# MRE11 (Double-strand break repair protein) in Sus scrofa [A0A5G2QRL8]

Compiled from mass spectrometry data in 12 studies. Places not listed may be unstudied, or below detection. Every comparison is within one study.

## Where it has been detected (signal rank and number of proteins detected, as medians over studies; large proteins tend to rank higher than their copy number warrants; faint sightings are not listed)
- endometrium | rank 940 of 5100 (1 study)
- kidney | rank 1100 of 3300 (1 study)
- granulosa cells | rank 1300 of 3100 (1 study)
- right ventricle | rank 1800 of 5000 (1 study)
- right atrium | rank 1900 of 5200 (1 study)
- left atrium | rank 2100 of 5200 (1 study)
- left ventricle | rank 2200 of 5000 (1 study)
- pancreatic ductal organoids | rank 2900 of 8300 (1 study)
- lung | rank 2800 of 6100 (1 study)
- proximal colon | rank 2100 of 3500 (1 study)
- anterior pituitary cells | rank 3100 of 6400 (1 study)
- pituitary gland | rank 3500 of 6400 (1 study)
- pancreas | rank 3600 of 6500 (2 studies, 3300 to 3900)

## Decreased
- 6 months vs 0 months old, large-body Lijiang pigs [longissimus dorsi muscle of large-body Lijiang pigs]: 2.1× (n=3)